Title: MCX1 (ATP-dependent clpX-like chaperone, mitochondrial), Saccharomyces cerevisiae

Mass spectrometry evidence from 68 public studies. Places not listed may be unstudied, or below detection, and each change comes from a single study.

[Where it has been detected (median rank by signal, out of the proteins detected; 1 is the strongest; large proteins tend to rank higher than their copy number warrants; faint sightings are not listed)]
- cultured cells; no. 1500 of 3500 (52 studies, middle half 1200 to 1800)

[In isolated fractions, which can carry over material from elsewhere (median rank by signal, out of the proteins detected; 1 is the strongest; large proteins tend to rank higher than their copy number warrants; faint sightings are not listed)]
- cultured cells, ribosomes; no. 410 of 1900 (1 study)
- cultured cells, mitochondria; no. 580 of 2800 (5 studies, 170 to 820)
- cultured cells, vacuoles; no. 500 of 2100 (1 study)
- cultured cells, nucleus; no. 660 of 3400 (2 studies, 540 to 780)
- cultured cells, ER membranes, Rtn1 immunoisolation; no. 570 of 2300 (1 study)
- cultured cells, vacuolar membrane; no. 610 of 2600 (1 study)
- cultured cells, 3,000 g pellet; no. 760 of 3900 (1 study)
- cultured cells, ER membranes, Elo3 immunoisolation; no. 620 of 2100 (1 study)
- cultured cells, carbonate-washed membranes; no. 800 of 2900 (1 study)
- cultured cells, 1,000 g pellet; no. 970 of 3900 (1 study)
- cultured cells, chromatin; no. 1100 of 4600 (1 study)

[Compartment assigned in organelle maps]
- mitochondrion; yeast cells

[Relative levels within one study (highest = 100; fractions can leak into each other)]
- fractions of cultured cells: ER membranes, Rtn1 immunoisolation 100, carbonate-washed membranes 99, crude membranes 58, whole 40
- fractions of cultured cells: 3,000 g pellet 100, 1,000 g pellet 72, 6,000 g pellet 22, cytosol 1

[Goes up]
- nitrogen limitation (C/N 30) vs carbon limitation, in Saccharomyces cerevisiae chemostat cultures at dilution rate 0.2 per hour: 1.4× (n=2)
- nitrogen limitation (C/N 50) vs carbon limitation, in Saccharomyces cerevisiae chemostat cultures at dilution rate 0.2 per hour: 1.5× (n=2)
- 42 °C for 30 min vs 25 °C, control strain, in Saccharomyces cerevisiae anchor-away strain cells: 1.6× (n=3)
- 42 °C for 30 min vs 25 °C, Hsf1-depleted Msn2/4-deleted cells, in Saccharomyces cerevisiae anchor-away strain cells: 1.6× (n=3)

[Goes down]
- 37 °C for 30 min then recovery at 25 °C vs 25 °C, in soluble fraction of Saccharomyces cerevisiae cultures: 2.3× (n=3)
- 42 °C for 30 min then recovery at 25 °C vs 25 °C, in soluble fraction of Saccharomyces cerevisiae cultures: 3.8× (n=3)
- 37 °C vs 23 °C in wild type, in mitochondria isolated from Saccharomyces cerevisiae YPH499 cells: 1.8× (n=4)

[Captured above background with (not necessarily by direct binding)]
- GFP-Sgt1 pull-down vs GFP alone, at 30 °C, in anti-GFP pull-downs from Saccharomyces cerevisiae cells expressing GFP or GFP-Sgt1: 2.8× (n=4)
- His-Hsc82 pull-down vs untagged strain pull-down, in cobalt-affinity pull-downs from UV-irradiated Saccharomyces cerevisiae W303 cells: quantified only in His-Hsc82 WT (n=3)
- His-Hsp90-Bpa pull-down vs untagged strain pull-down, in cobalt-affinity pull-downs from UV-irradiated Saccharomyces cerevisiae W303 cells: quantified only in Hsp90-Bpa (n=3)
- Mcm4-GFP pull-down vs untagged control, both untreated, in GFP-trap pull-downs from Saccharomyces cerevisiae W303 cells: 3.8× (n=4)
- Mcm4-GFP pull-down vs untagged control, both with MMS, in GFP-trap pull-downs from Saccharomyces cerevisiae W303 cells: 4.2× (n=3)

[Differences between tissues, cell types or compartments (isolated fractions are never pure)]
- Elo3-isolated ER membranes vs whole cell lysate, in Saccharomyces cerevisiae cells expressing Elo3 bait grown in SCD complete medium: 3.5× higher (n=3)
- Rtn1-isolated ER membranes vs whole cell lysate, in Saccharomyces cerevisiae cells expressing Rtn1 bait grown in SCD complete medium: 3.8× higher (n=3)